## ITGAX – Integrin alpha-X in Homo sapiens [P20702]

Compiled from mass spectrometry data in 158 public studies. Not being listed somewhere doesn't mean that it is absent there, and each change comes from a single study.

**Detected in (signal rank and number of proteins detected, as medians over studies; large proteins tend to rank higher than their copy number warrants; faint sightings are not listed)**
* macrophages; #230 of 3600 (2 studies, 180 to 270)
* monocytes (Homo sapiens with Zika virus); #210 of 2800 (1 study)
* monocyte-derived macrophages; #270 of 3900 (10 studies, middle half 160 to 450)
* circulating osteoprogenitor cells; #280 of 2900 (1 study)
* sonicate fluid; #400 of 2700 (1 study)
* blood neutrophils; #470 of 3500 (10 studies, middle half 280 to 760)
* pleura; #610 of 5500 (1 study)
* mature monocyte-derived dendritic cells (Homo sapiens with human herpesvirus 1); #510 of 3800 (1 study)
* monocyte-derived mature dendritic cells (Homo sapiens with Human alphaherpesvirus 2); #520 of 3900 (1 study)
* monocyte-derived mature dendritic cells (Homo sapiens with Human alphaherpesvirus 1); #520 of 3900 (1 study)
* iPSC-derived macrophages; #560 of 4500 (4 studies, 210 to 2000)
* monocyte-derived mature dendritic cells; #530 of 3900 (1 study)
* mature monocyte-derived dendritic cells; #550 of 3800 (1 study)
* oral squamous cell carcinoma; #690 of 4600 (1 study)
* intermediate monocytes; #660 of 4100 (1 study)
* THP-1 macrophages (Homo sapiens with Vaccinia virus); #920 of 7200 (1 study)
* monocytes; #630 of 2900 (4 studies, 390 to 2000)
* bronchoalveolar lavage fluid; #680 of 3200 (2 studies, 620 to 750)
* mature monocyte-derived dendritic cells (Homo sapiens with human herpesvirus 2); #800 of 3800 (1 study)
* microglia; #1100 of 7200 (1 study)
* iPSC-derived microglia; #960 of 4800 (4 studies, 480 to 1400)
* thoracic aorta; #1100 of 6800 (1 study)
* AML blasts; #1100 of 5800 (2 studies, 940 to 1200)
* sputum; #720 of 2600 (1 study)
* THP-1 macrophages; #1100 of 5200 (8 studies, middle half 850 to 1600)
* tumor-associated macrophages; #1000 of 4700 (2 studies, 99 to 1900)
* peripheral blood mononuclear cells; #1200 of 5900 (5 studies, 480 to 3000)
* neutrophils; #870 of 3100 (4 studies, 340 to 1300)
* carotid atherosclerotic plaque; #940 of 3000 (2 studies, 810 to 1100)
* saliva; #570 of 1000 (1 study)
* melanoma; #1500 of 6100 (2 studies, 1200 to 1800)
* feces (microbial community with Homo sapiens); #820 of 1600 (1 study)
* Burkitt lymphoma tumor; #1400 of 4900 (1 study)
* carotid artery; #1000 of 2200 (1 study)
* NB4 cells; #1400 of 3800 (1 study)
* intervertebral disc (Homo sapiens with Mycobacterium tuberculosis); #850 of 1400 (1 study)
* pancreatic tumor; #2100 of 8200 (2 studies, 2000 to 2200)
* 3D bone model; #1300 of 3300 (1 study)
* THP-1 cells (Homo sapiens with Mycobacterium marinum); #1400 of 3100 (1 study)
* THP-1 cells; #1600 of 4200 (6 studies, 440 to 3900)
* saliva (microbial community with Homo sapiens); #940 of 1400 (1 study)
* acute myeloid leukemia cells; #1700 of 4300 (1 study)
* peripheral blood leukemia cells; #1900 of 5600 (3 studies, 1700 to 2000)
* head and neck squamous cell carcinoma tumor; #2500 of 9200 (1 study)
* CD8+ T cell clones; #1400 of 2800 (1 study)
* craniopharyngioma; #1900 of 5300 (1 study)
* colon; #2000 of 5800 (2 studies, 820 to 3200)
* liver metastasis; #2300 of 7000 (1 study)
* bile duct; #1800 of 4600 (1 study)
* peripheral blood AML blasts; #2100 of 5500 (1 study)
* iris; #1600 of 2800 (1 study)
* bone marrow; #1800 of 3800 (2 studies, 940 to 2700)
* AML cells; #2500 of 6000 (1 study)
* T cells; #2400 of 5400 (1 study)
* lung; #2400 of 5300 (6 studies, 890 to 3600)
* tonsil; #2400 of 5000 (1 study)
* metastatic pancreatic ductal adenocarcinoma tumor; #2900 of 7000 (1 study)
* CD34+ hematopoietic stem/progenitor cells; #3100 of 7000 (1 study)
* liver; #2800 of 5300 (4 studies, 1900 to 4400)
* lung tumor; #3200 of 6600 (3 studies, 980 to 3800)
* colorectal tumor; #3700 of 8000 (2 studies, 2600 to 4900)
* pancreatic stroma; #3100 of 5300 (1 study)
* MUTZ-3 cells; #2800 of 4200 (1 study)
* vertebra bone marrow; #3300 of 5400 (1 study)
* tumor; #3600 of 6200 (1 study)
* breast; #3700 of 6600 (2 studies, 2800 to 4600)
* high-grade glioma; #3100 of 4600 (1 study)
* Merkel cell carcinoma xenograft tumor (Homo sapiens with Mus musculus); #4800 of 11000 (1 study)
* pelvis; #3500 of 5400 (1 study)
* CD8+ CAR-T cells; #3800 of 6400 (1 study)
* substantia nigra; #3500 of 5200 (1 study)
* leukemic stem/progenitor cells; #4400 of 7800 (1 study)
* ovarian tumor; #4400 of 7300 (3 studies, 4100 to 5700)
* exocrine pancreas parenchyma; #4000 of 5900 (1 study)
* bone marrow plasma cells; #4100 of 5900 (1 study)
* mobilized peripheral blood CD34+ cells; #4900 of 8300 (1 study)
* glioblastoma; #5000 of 8300 (2 studies, 3700 to 6300)
* white matter; #4800 of 6900 (1 study)

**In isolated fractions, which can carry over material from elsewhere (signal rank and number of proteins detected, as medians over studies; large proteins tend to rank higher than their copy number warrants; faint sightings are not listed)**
* monocytes, cell surface; #24 of 500 (1 study)
* monocyte-derived macrophages, cell surface; #34 of 890 (1 study)
* CD14+ monocytes, cell surface; #37 of 500 (1 study)
* THP-1 cells, cell surface; #69 of 540 (1 study)
* EBV B lymphoblastoid cells, cell surface; #190 of 2700 (1 study)
* carotid atherosclerotic plaque, extracellular vesicles; #140 of 1100 (1 study)
* monocyte-derived macrophages, culture medium; #140 of 930 (1 study)
* T47D cells, mitochondria; #300 of 2100 (1 study)
* metastatic melanoma tissue, extracellular vesicles; #690 of 6000 (1 study)
* lung, extracellular vesicles; #500 of 1800 (1 study)
* white matter, extracellular vesicles; #700 of 3500 (1 study)

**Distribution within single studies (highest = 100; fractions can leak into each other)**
* Kupffer cells 100, liver sinusoidal endothelial cells 1
* EBV B lymphoblastoid cells cell surface 100, SEM cells cell surface 1, REH cells cell surface 1
* stromal vascular fraction 100, white adipose tissue 44
* NOMO-1 cells 100, MOLM-16 cells 9

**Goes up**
* large extracellular vesicles isolated from blood plasma of healthy adults; 7 days storage vs immediate processing, citrate tube: 38× (n=3)
* surgically resected breast tissue from patients with triple-negative breast cancer; triple-negative breast tumor vs matched adjacent non-tumor tissue: 1.7× (n=9)
* engineered cardiac microtissues from human embryonic stem cell-derived cardiomyocytes and fibroblasts; hESC-macrophage engraftment vs no macrophages, day 3: quantified only in Macrophage day 3 (n=7)
* extracellular vesicles isolated from the interstitium of human colon tissue; colon tumour vs non-tumour mucosa: 2× (n=10)
* CD34-positive hematopoietic stem cells from mobilized peripheral blood of healthy donors, expanded in vitro; 14 days on 2D polystyrene vs day 0: 2.5× (n=4)
* CD34-positive hematopoietic stem cells from mobilized peripheral blood of healthy donors, expanded in vitro; 14 days on 3D PDMS scaffolds vs day 0: 3× (n=4)
* human HL-60 clone 15 cells; sodium butyrate (0.5 mM, 5 days) vs undifferentiated: 3.5× (n=4)
* human HL-60 clone 15 cells; sodium butyrate plus IL-5 (5 days) vs undifferentiated: 3.8× (n=4)
* liver tissue from patients with hepatocellular carcinoma; hepatocellular carcinoma tumor vs adjacent non-tumor tissue: 2.7× (n=124)
* formalin-fixed paraffin-embedded liver tissue from patients with hepatocellular carcinoma; lymphocyte-rich hepatocellular carcinoma vs adjacent normal tissue: 4.5× (n=13)
* RIPA-soluble protein fraction of human liver tissue; severe alcohol-related hepatitis vs healthy liver: quantified only in Alcoholic hepatitis (n=11)
* monocyte-derived myeloid cells from healthy human blood donors vs monocytes from healthy human blood donors; M1 macrophages vs monocytes: 3.9× (n=3)
* monocyte-derived myeloid cells from healthy human blood donors vs monocytes from healthy human blood donors; M2 macrophages vs monocytes: 4.5× (n=3)
* human THP-1 monocytic cells; 40 nM bis-HTE-dd-cGAMP for 18 h vs untreated: 1.8× (n=4)
* PMA-differentiated human THP-1 macrophages; MVA infection (12 h) vs mock-infected (12 h): 1.4× (n=2)
* PMA-differentiated human THP-1 macrophages; MVA infection with cytosine arabinoside (12 h) vs mock-infected (12 h): 1.3× (n=2)
* PMA-differentiated human THP-1 macrophages vs human THP-1 cells; PMA-differentiated M0 macrophages vs undifferentiated THP-1 monocytes: 16× (n=3)
* human U1 promonocytic cells latently infected with HIV-1; prostratin vs untreated: 3.6× (n=3)
* human U1 promonocytic cells latently infected with HIV-1; DON plus prostratin vs untreated: 1.8× (n=3)
* human U937 promonocytic cells; prostratin vs untreated: 2× (n=3)
* human U937 promonocytic cells; DON vs untreated: 1.9× (n=3)
* human U937 promonocytic cells; DON plus prostratin vs untreated: 1.9× (n=3)

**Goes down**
* primary B cells isolated from human peripheral blood and cultured; EBV infection (2 days) vs uninfected: 1.9× (n=3)
* primary B cells isolated from human peripheral blood and cultured; EBV infection (4 days) vs uninfected: 6.8× (n=3)
* primary B cells isolated from human peripheral blood and cultured; EBV infection (7 days) vs uninfected: 6.1× (n=3)
* primary B cells isolated from human peripheral blood and cultured; EBV infection (14 days) vs uninfected: 3.2× (n=3)
* primary B cells isolated from human peripheral blood and cultured; EBV infection (28 days) vs uninfected: 3.7× (n=3)
* purified blood neutrophil granulocytes from humans; chronic granulomatous disease vs healthy: 1.6× (n=5)
* purified blood neutrophil granulocytes from humans; leukocyte adhesion deficiency vs healthy: 2.9× (n=3)
* 3D spheroids of primary human hepatocytes; two weeks vs one week in culture, untreated: 6.2× (n=3)
* extracellular vesicles secreted by human MOLM-14 acute myeloid leukemia cells; 100 nM crenolanib vs DMSO control: 1.4× (n=3)
* surface proteins of human monocyte-derived macrophages differentiated in culture from CD14+ blood monocytes; interferon gamma (M1 polarisation) vs M-CSF-only control: 3.9× (n=2)
* in vitro polarized macrophages derived from blood monocytes of healthy donors; M1 polarization (LPS + IFN-gamma) vs M2 polarization (IL-4 + IL-13): 2× (n=3)
* human NCI-H1944 lung adenocarcinoma cells; IFN-γ (48 h) vs no IFN-γ, both with negative control siRNA: 1.4× (n=3)
* sonicate fluid from arthroplasty components removed at revision surgery from people; periprosthetic joint infection vs non-infectious arthroplasty failure: 3.6× (n=24)
* PMA-differentiated human THP-1 macrophages; fucoidan (50 µg/ml) vs no fucoidan, both M1-like polarized: 1.6× (n=3)
* PMA-differentiated human THP-1 macrophages; fucoidan (50 µg/ml) vs no fucoidan, both M2-like polarized: 1.6× (n=3)

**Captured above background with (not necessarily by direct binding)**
* anti-galectin-9 immunoprecipitates from human monocyte-derived dendritic cells vs anti-IgG isotype control immunoprecipitates from human monocyte-derived dendritic cells; galectin-9 IP vs isotype IgG IP: 92× (n=3)

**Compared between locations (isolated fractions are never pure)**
* extracellular vesicles isolated by density gradient from postmortem brain tissue of individuals with Alzheimer's disease; density fraction 7 (mitochondria-enriched EVs) vs fraction 4 (endo-lysosomal-enriched EVs): 1.6× lower (n=8)
* archival FFPE triple-negative breast cancer tissue, laser-microdissected cellular neighborhoods; immune-enriched vs tumor-enriched cellular neighborhood: 7.4× higher (n=4)
* Homo sapiens; low-density vs normal-density neutrophils, both from G-CSF-treated donors: 62× lower (n=6)
* Homo sapiens; monocytes vs CD8+ T cells: quantified only in Monocytes (n=4)
* Homo sapiens; whole adipose tissue vs stromal vascular fraction: 1.8× lower (n=7)